Cyp4f17, Cytochrome P450, family 4, subfamily f, polypeptide 17 in Rattus norvegicus

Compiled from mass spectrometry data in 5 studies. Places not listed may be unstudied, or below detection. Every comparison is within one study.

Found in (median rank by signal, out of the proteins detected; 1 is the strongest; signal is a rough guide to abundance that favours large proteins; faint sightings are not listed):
  Sertoli cells [#2400 of 4400 (1 study)]
  liver [#2500 of 3700 (1 study)]
  neurointermediate lobe of pituitary [#4900 of 7300 (2 studies, 4400 to 5400)]

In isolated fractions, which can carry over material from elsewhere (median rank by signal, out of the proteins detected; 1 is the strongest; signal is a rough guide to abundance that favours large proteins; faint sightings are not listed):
  liver, microsomes [#1600 of 5400 (1 study)]